**Sus scrofa ApoN Apolipoprotein F [Q68RU1]**

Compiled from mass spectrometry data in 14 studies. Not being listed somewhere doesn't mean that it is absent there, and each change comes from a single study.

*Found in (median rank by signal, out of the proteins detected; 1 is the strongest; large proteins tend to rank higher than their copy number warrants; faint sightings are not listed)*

blood serum	#49 of 320 (1 study)
lung	#360 of 2800 (2 studies, 300 to 420)
cerebrospinal fluid	#210 of 740 (1 study)
granulosa cells	#1100 of 4300 (1 study)
breast	#1000 of 2200 (1 study)
lung	#1800 of 6100 (1 study)
heart	#1100 of 2400 (1 study)
fermented sausage (Sus scrofa with Lactococcus lactis)	#1100 of 1900 (1 study)
heart left ventricle	#1800 of 3500 (1 study)
skeletal muscle	#2000 of 3000 (1 study)
liver	#3500 of 5600 (1 study)

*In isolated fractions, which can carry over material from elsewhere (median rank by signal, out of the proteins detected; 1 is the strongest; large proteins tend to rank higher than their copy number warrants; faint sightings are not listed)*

blood plasma, depleted of abundant proteins	#72 of 1100 (1 study)
blood serum, depleted of abundant proteins	#95 of 390 (1 study)

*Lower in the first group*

abdominal sepsis with early APRV vs sham laparotomy [blood plasma of female Yorkshire pigs depleted of abundant proteins, 36 h into the experiment]: 2.3x (n=4)